## ALAD (Delta-aminolevulinic acid dehydratase), Homo sapiens (entries 1 to 283 of 850)

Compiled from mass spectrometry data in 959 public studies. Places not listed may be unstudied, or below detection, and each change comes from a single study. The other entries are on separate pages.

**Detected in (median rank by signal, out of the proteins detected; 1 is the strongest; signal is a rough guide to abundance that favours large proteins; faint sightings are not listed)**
• liver perfusate; rank 11 of 170 (1 study)
• bone marrow reticulocytes; rank 47 of 1700 (1 study)
• reticulocytes; rank 49 of 1200 (1 study)
• red blood cells; rank 36 of 490 (9 studies, middle half 33 to 49)
• anterior lens capsule; rank 140 of 5500 (1 study)
• thrombus; rank 130 of 1800 (2 studies, 96 to 160)
• adrenal medulla; rank 150 of 2400 (1 study)
• blood; rank 97 of 950 (3 studies, 45 to 570)
• skull; rank 220 of 4200 (2 studies, 91 to 340)
• bile; rank 160 of 2000 (2 studies, 110 to 210)
• brainstem; rank 300 of 4000 (1 study)
• primary hepatocytes; rank 330 of 4900 (3 studies, 280 to 450)
• mural thrombus; rank 200 of 1700 (1 study)
• adrenal gland; rank 390 of 6300 (3 studies, 350 to 1000)
• liver; rank 340 of 4700 (20 studies, middle half 270 to 400)
• skull bone marrow; rank 320 of 4300 (1 study)
• meninges; rank 270 of 2800 (2 studies, 250 to 280)
• temporal artery; rank 350 of 4200 (1 study)
• intervertebral disc; rank 210 of 1400 (1 study)
• subcutaneous adipose tissue; rank 310 of 3100 (4 studies, 190 to 650)
• hepatocytes; rank 360 of 3500 (7 studies, 230 to 860)
• right ventricle myocardium; rank 320 of 2600 (1 study)
• pelvis; rank 480 of 5400 (1 study)
• sweat; rank 200 of 920 (2 studies, 200 to 210)
• kidney tubulointerstitium; rank 560 of 6800 (1 study)
• vertebra; rank 530 of 5700 (1 study)
• drain fluid; rank 280 of 1500 (1 study)
• platelets; rank 400 of 3100 (7 studies, 120 to 580)
• wound fluid; rank 200 of 750 (1 study)
• kidney tubules; rank 530 of 5000 (1 study)
• surgical drain fluid; rank 310 of 1700 (1 study)
• seminal plasma; rank 220 of 780 (1 study)
• occipital artery; rank 540 of 4200 (1 study)
• visceral adipose tissue; rank 400 of 2300 (3 studies, 200 to 730)
• substantia nigra; rank 590 of 4800 (3 studies, 540 to 640)
• vertebra bone marrow; rank 630 of 5400 (1 study)
• white matter; rank 440 of 2600 (5 studies, 360 to 920)
• infected red blood cells (Plasmodium falciparum with Homo sapiens); rank 400 of 1900 (1 study)
• medulla oblongata; rank 510 of 2900 (1 study)
• kidney; rank 520 of 3000 (9 studies, middle half 420 to 630)
• brain; rank 660 of 4700 (5 studies, 600 to 1600)
• sperm; rank 680 of 5000 (5 studies, 470 to 2100)
• semen; rank 360 of 1300 (2 studies, 320 to 400)
• lens; rank 300 of 880 (2 studies, 260 to 330)
• entorhinal cortex; rank 700 of 4800 (1 study)
• abdominal aorta; rank 250 of 600 (1 study)
• HepaRG cells; rank 480 of 2200 (3 studies, 360 to 580)
• hepatocyte spheroids; rank 590 of 3200 (3 studies, 510 to 960)
• cultured adipocytes; rank 810 of 6000 (1 study)
• pelvis bone marrow; rank 780 of 5500 (1 study)
• kidney cortex; rank 740 of 4600 (2 studies, 550 to 920)
• cerebral thrombus; rank 250 of 530 (1 study)
• sural nerve; rank 330 of 920 (1 study)
• amygdala; rank 450 of 1700 (1 study)
• tear fluid; rank 580 of 2700 (6 studies, 510 to 1100)
• head and neck squamous cell carcinoma tumor; rank 1100 of 9200 (1 study)
• trigeminal ganglion; rank 540 of 2300 (1 study)
• sonicate fluid; rank 490 of 1900 (2 studies, 190 to 790)
• CA1 region of hippocampus; rank 830 of 5300 (1 study)
• olfactory bulb; rank 630 of 3000 (2 studies, 560 to 690)
• SW1990 cells; rank 960 of 7000 (1 study)
• infrarenal aorta; rank 550 of 2300 (1 study)
• stratum corneum; rank 680 of 3500 (1 study)
• adipocytes; rank 700 of 3700 (2 studies, 390 to 1000)
• paraganglioma; rank 690 of 3500 (1 study)
• meningioma; rank 470 of 1600 (2 studies, 300 to 650)
• left ventricle; rank 840 of 5000 (5 studies, 740 to 1200)
• dentate gyrus; rank 830 of 4900 (1 study)
• metastatic tumor; rank 540 of 2100 (1 study)
• placenta; rank 480 of 1600 (3 studies, 460 to 990)
• synovial membrane; rank 1000 of 7000 (1 study)
• tubulointerstitium; rank 430 of 1300 (1 study)
• left ventricle myocardium; rank 630 of 2700 (2 studies, 510 to 760)
• hippocampus; rank 780 of 4100 (4 studies, 600 to 980)
• left atrium; rank 890 of 5300 (1 study)
• sputum; rank 480 of 1500 (2 studies, 260 to 700)
• perirhinal cortex; rank 870 of 4900 (1 study)
• heart left ventricle; rank 720 of 3100 (5 studies, 520 to 910)
• blood platelets; rank 660 of 2600 (4 studies, 480 to 1100)
• thoracic aorta; rank 1100 of 6800 (1 study)
• skin; rank 700 of 2900 (11 studies, middle half 590 to 1100)
• skin organoid epidermis; rank 1100 of 7100 (1 study)
• lymph node perfusate; rank 510 of 1500 (1 study)
• dental pulp; rank 390 of 870 (1 study)
• premotor cortex; rank 810 of 3700 (1 study)
• naive T cells; rank 980 of 5400 (1 study)
• valve interstitial cells; rank 1200 of 7600 (1 study)
• vertebral bone marrow; rank 380 of 760 (1 study)
• blood neutrophils; rank 860 of 3900 (8 studies, middle half 690 to 1100)
• lung; rank 800 of 3400 (9 studies, middle half 590 to 990)
• thyroid gland; rank 890 of 4100 (2 studies, 720 to 1100)
• skin tumor; rank 1100 of 6500 (1 study)
• uterine fluid; rank 680 of 2400 (1 study)
• pancreas; rank 830 of 3600 (6 studies, 590 to 1300)
• dermal interstitial fluid; rank 500 of 1300 (1 study)
• colon submucosa/wall; rank 770 of 3000 (1 study)
• organotypic epidermis; rank 1200 of 6700 (1 study)
• right atrium; rank 1000 of 5200 (2 studies, 980 to 1100)
• gingival crevicular fluid; rank 430 of 880 (1 study)
• blood plasma; rank 420 of 840 (5 studies, 230 to 650)
• pleura; rank 1100 of 5500 (1 study)
• frontal cortex; rank 860 of 3500 (6 studies, 400 to 1100)
• alveoli; rank 540 of 1400 (1 study)
• aortic valve; rank 910 of 3800 (1 study)
• neutrophils; rank 820 of 3100 (4 studies, 680 to 1500)
• medulloblastoma tumor; rank 1400 of 8300 (1 study)
• myocardium; rank 800 of 2800 (1 study)
• pancreatic stroma; rank 1100 of 5300 (1 study)
• synovial fibroblasts; rank 960 of 4100 (2 studies, 940 to 980)
• ovary; rank 900 of 3600 (2 studies, 720 to 1100)
• jejunal mucosa; rank 1200 of 6400 (1 study)
• intervertebral disc (Homo sapiens with Mycobacterium tuberculosis); rank 560 of 1400 (1 study)
• cerebral cortex; rank 1100 of 5500 (5 studies, 790 to 1900)
• seminal vesicle; rank 650 of 1800 (1 study)
• cervical squamous cell carcinoma cells; rank 1200 of 6300 (1 study)
• AML blasts; rank 1200 of 5800 (2 studies, 910 to 1500)
• liver metastasis; rank 1300 of 7000 (1 study)
• mitral valve; rank 850 of 3000 (1 study)
• articular chondrocytes; rank 1300 of 7200 (1 study)
• ACH-3P cells; rank 810 of 2600 (1 study)
• jejunal enterocytes; rank 1300 of 6200 (1 study)
• saliva; rank 370 of 540 (3 studies, 340 to 710)
• liver spheroids; rank 1200 of 5900 (1 study)
• small airway; rank 830 of 2600 (1 study)
• peripheral blood AML blasts; rank 1200 of 5500 (1 study)
• glomerulus; rank 700 of 1800 (4 studies, 480 to 970)
• oral squamous cell carcinoma; rank 1100 of 4600 (1 study)
• epithelium overlying fibroblastic foci; rank 850 of 2500 (1 study)
• rectal cancer; rank 1100 of 4000 (1 study)
• glioblastoma tumor; rank 950 of 3100 (1 study)
• glomeruli; rank 1100 of 3800 (2 studies, 1000 to 1100)
• granulosa cells; rank 1100 of 4000 (4 studies, 930 to 1400)
• choroid plexus organoids; rank 1400 of 6300 (1 study)
• retinal pigment epithelium; rank 1500 of 7100 (1 study)
• pancreatic islets; rank 1200 of 4700 (3 studies, 800 to 2500)
• urinary bladder; rank 1200 of 4600 (1 study)
• colon; rank 1200 of 4300 (8 studies, middle half 990 to 1400)
• iPSC-derived microglia; rank 1400 of 6700 (2 studies, 1200 to 1600)
• interventricular septum; rank 1300 of 5400 (1 study)
• ocular surface; rank 710 of 1600 (1 study)
• esophagus; rank 1200 of 4600 (4 studies, 920 to 1500)
• exocrine pancreas; rank 1400 of 5800 (2 studies, 1200 to 1500)
• SK-MEL-239 cells; rank 1200 of 4700 (1 study)
• dermis; rank 900 of 2500 (2 studies, 170 to 1600)
• SK-MEL-28 cells; rank 1900 of 11000 (1 study)
• adipose tissue mast cells; rank 990 of 3000 (1 study)
• AML cells; rank 1400 of 6000 (3 studies, 800 to 1800)
• tonsil; rank 1100 of 3600 (2 studies, 880 to 1300)
• decidua; rank 800 of 1900 (1 study)
• mature monocyte-derived dendritic cells; rank 1100 of 3800 (1 study)
• SNU-387 cells; rank 1500 of 6300 (2 studies, 790 to 2200)
• skin mast cells; rank 1000 of 2900 (1 study)
• breast; rank 950 of 2600 (5 studies, 490 to 2100)
• parietal cortex; rank 1100 of 3700 (1 study)
• memory T cells; rank 1400 of 5500 (1 study)
• high-grade glioma; rank 1100 of 3500 (2 studies, 990 to 1200)
• tear fluid and conjunctival cells; rank 630 of 1100 (1 study)
• low-density neutrophils; rank 1100 of 3200 (1 study)
• right atrial appendage; rank 1200 of 3900 (1 study)
• mobilized peripheral blood CD34+ cells; rank 1800 of 8300 (1 study)
• MDA-MB-415 cells; rank 1200 of 4000 (1 study)
• colon mucosa; rank 1200 of 3700 (4 studies, 700 to 1500)
• intestinal epithelial cell monolayers; rank 1400 of 5500 (1 study)
• leukemic stem/progenitor cells; rank 1700 of 7800 (1 study)
• anus; rank 980 of 2600 (1 study)
• type 2 skeletal muscle fibers; rank 850 of 1900 (1 study)
• glioblastoma cells; rank 1600 of 6400 (5 studies, 660 to 4000)
• type 1 skeletal muscle fibers; rank 850 of 1900 (1 study)
• femoral artery; rank 1200 of 3600 (1 study)
• temporal lobe; rank 1200 of 3800 (1 study)
• peripheral blood mononuclear cells; rank 1500 of 6100 (4 studies, 920 to 3600)
• appendix; rank 900 of 2000 (1 study)
• iPSC-derived macrophages; rank 1500 of 5300 (3 studies, 1400 to 3200)
• gingival crevicular fluid (Homo sapiens with microbial community); rank 990 of 2500 (1 study)
• lentoid bodies; rank 1900 of 8700 (1 study)
• mammary gland; rank 620 of 950 (1 study)
• gingiva; rank 760 of 1400 (1 study)
• dorsolateral prefrontal cortex; rank 1100 of 2800 (1 study)
• pancreatic tumor; rank 1400 of 5100 (4 studies, 1100 to 2600)
• CD4+CCR6+ T cells; rank 1400 of 5000 (1 study)
• breast tumor; rank 1300 of 4100 (7 studies, 920 to 2500)
• jejunal enteroids; rank 1700 of 6700 (1 study)
• upper respiratory tract swabs (Homo sapiens with Severe acute respiratory syndrome coronavirus 2); rank 710 of 1200 (1 study)
• lung tumor; rank 1400 of 4700 (5 studies, 1100 to 2400)
• motor cortex; rank 1100 of 3000 (1 study)
• heart; rank 1100 of 2800 (5 studies, 440 to 1300)
• CD3+ T cells; rank 1100 of 3100 (1 study)
• pancreatic duct-like organoids; rank 1500 of 5000 (2 studies, 1400 to 1600)
• intestine; rank 1000 of 2400 (2 studies, 980 to 1000)
• skeletal muscle; rank 970 of 2200 (15 studies, middle half 870 to 1100)
• THP-1 macrophages (Homo sapiens with Vaccinia virus); rank 1800 of 7200 (1 study)
• skeletal muscle fibers; rank 1000 of 2300 (4 studies, 610 to 1700)
• middle temporal gyrus; rank 1200 of 3200 (1 study)
• sensorimotor cortex; rank 1200 of 3200 (1 study)
• occipital cortex; rank 1300 of 3800 (1 study)
• medulloblastoma; rank 1900 of 7700 (2 studies, 1300 to 2400)
• conventional CD4+ T cells; rank 1200 of 3000 (1 study)
• metastatic pancreatic ductal adenocarcinoma tumor; rank 1800 of 7000 (1 study)
• endometrium; rank 1300 of 4000 (1 study)
• HepAD38 cells; rank 1400 of 4400 (1 study)
• ReN-derived astrocytes; rank 1000 of 2300 (1 study)
• Purkinje cells; rank 1200 of 3400 (1 study)
• mammary xenograft tumor (Homo sapiens with Mus musculus); rank 1900 of 8100 (1 study)
• HT-29 cells; rank 2100 of 9400 (2 studies, 2000 to 2200)
• HCA2 fibroblasts; rank 960 of 2000 (1 study)
• epiretinal membrane; rank 730 of 1200 (1 study)
• carotid atherosclerotic plaque; rank 1200 of 3000 (2 studies, 920 to 1500)
• follicular fluid; rank 680 of 980 (1 study)
• bronchoalveolar lavage fluid; rank 1200 of 3200 (2 studies, 670 to 1800)
• CD4+ T cells; rank 1900 of 7700 (3 studies, 1300 to 5400)
• mesangial cells; rank 1800 of 6800 (1 study)
• CD34+ bone marrow cells; rank 1400 of 4100 (1 study)
• LX-2 cells; rank 1900 of 7300 (2 studies, 1700 to 2100)
• iris; rank 1200 of 2800 (1 study)
• cartilage chondrocytes; rank 1300 of 3100 (1 study)
• colorectal tumor; rank 1600 of 5100 (4 studies, 1200 to 4000)
• lung alveoli; rank 940 of 1700 (1 study)
• nasal secretions; rank 850 of 1400 (1 study)
• bone marrow plasma cells; rank 1600 of 4900 (2 studies, 1400 to 1800)
• thyroid; rank 1000 of 2000 (2 studies, 940 to 1100)
• intestinal organoid monolayers (Homo sapiens with microbial community); rank 1800 of 6300 (1 study)
• peripheral blood leukemia cells; rank 1800 of 5600 (3 studies, 1400 to 1900)
• bone marrow mesenchymal stromal cells; rank 1600 of 4800 (2 studies, 1300 to 1900)
• gastric tumor tissue; rank 910 of 1500 (1 study)
• mature scar; rank 890 of 1400 (1 study)
• nasal mucosa; rank 1500 of 4000 (1 study)
• macrophages; rank 1400 of 3600 (2 studies, 1300 to 1600)
• melanoma; rank 2000 of 7300 (3 studies, 1100 to 2400)
• THP-1 macrophages; rank 1700 of 5200 (6 studies, 1300 to 3200)
• monocyte-derived mature dendritic cells; rank 1500 of 3900 (1 study)
• cerebellum; rank 1500 of 3700 (5 studies, 490 to 1700)
• regulatory T cells; rank 1300 of 3100 (1 study)
• C3A cells; rank 1400 of 3400 (1 study)
• peripheral blood leukocytes; rank 1500 of 4100 (1 study)
• amnion; rank 1100 of 2100 (1 study)
• dermal fibroblasts; rank 1800 of 5700 (7 studies, 1400 to 2400)
• exocrine pancreas parenchyma; rank 1200 of 2500 (1 study)
• CD34+ hematopoietic stem/progenitor cells; rank 2000 of 7000 (1 study)
• BJ-5ta cells; rank 2000 of 6400 (1 study)
• BT40 cells; rank 1700 of 4600 (1 study)
• left atrial appendage; rank 1100 of 2200 (1 study)
• monocyte-derived mature dendritic cells (Homo sapiens with Human alphaherpesvirus 1); rank 1500 of 3900 (1 study)
• fibroblastic foci; rank 1300 of 2700 (1 study)
• hepatic progenitor cells; rank 1400 of 3400 (1 study)
• imBMEP-A cells; rank 1500 of 3500 (1 study)
• HCC1937 cells; rank 1600 of 4100 (1 study)
• muscle-tendon tissue; rank 1400 of 3000 (1 study)
• prostate; rank 1300 of 2500 (3 studies, 680 to 1500)
• honeycomb cyst airway; rank 1500 of 3500 (1 study)
• induced regulatory T cells; rank 1500 of 3500 (1 study)
• placental villi; rank 1400 of 3200 (1 study)
• enteroids; rank 2000 of 6300 (1 study)
• monocyte-derived mature dendritic cells (Homo sapiens with Human alphaherpesvirus 2); rank 1600 of 3900 (1 study)
• mesenchymal stem cells; rank 2200 of 7500 (1 study)
• HFFF-TERT fibroblasts (Homo sapiens with human cytomegalovirus); rank 1900 of 5800 (1 study)
• blood outgrowth endothelial cells; rank 2300 of 8300 (1 study)
• 1321N1 cells; rank 2700 of 11000 (1 study)
• prostate cancer organoids; rank 2200 of 7100 (1 study)
• placental villi (Homo sapiens with Zika virus); rank 1500 of 3200 (1 study)
• HFFF-TERT fibroblasts (Homo sapiens with Human betaherpesvirus 5); rank 2200 of 7000 (2 studies, 1600 to 2800)
• prefrontal cortex; rank 1900 of 5100 (2 studies, 190 to 3600)
• chronic lymphocytic leukemia cells; rank 1600 of 3800 (3 studies, 930 to 1600)
• blastocyst; rank 2000 of 5800 (1 study)
• bone marrow leukemic blasts; rank 1200 of 2200 (1 study)
• coronary artery smooth muscle cells; rank 1600 of 3600 (2 studies, 1200 to 2100)
• OPM-2 cells; rank 2400 of 8100 (1 study)
• circulating osteoprogenitor cells; rank 1400 of 2900 (1 study)
• soleus muscle; rank 1800 of 4700 (2 studies, 1400 to 2300)
• monocyte-derived macrophages; rank 2000 of 5700 (6 studies, 1200 to 4100)
• cholangiocytes; rank 2300 of 7500 (1 study)
• ovarian tumor; rank 2300 of 7300 (3 studies, 1800 to 2400)
• cancer-associated fibroblasts; rank 2200 of 6700 (2 studies, 480 to 4000)
• SK-OV-3 cells; rank 1900 of 4800 (3 studies, 1800 to 3200)
• endothelial colony forming cells; rank 2500 of 8300 (1 study)
• SaOS-2 cells; rank 2000 of 5400 (2 studies, 2000 to 2100)
• craniopharyngioma; rank 1700 of 3600 (1 study)
• hematopoietic stem cells; rank 1600 of 3500 (1 study)
• cardiac fibroblasts; rank 1600 of 3200 (2 studies)
• MCF-7 cells; rank 2100 of 5400 (23 studies, middle half 1800 to 3100)
• lymph node; rank 1300 of 2000 (1 study)
• monocyte-derived dendritic cells; rank 1300 of 2100 (1 study)
• HFF-1 cells; rank 2100 of 5400 (3 studies, 1600 to 2100)
• patient-derived tumoroids; rank 2300 of 6600 (1 study)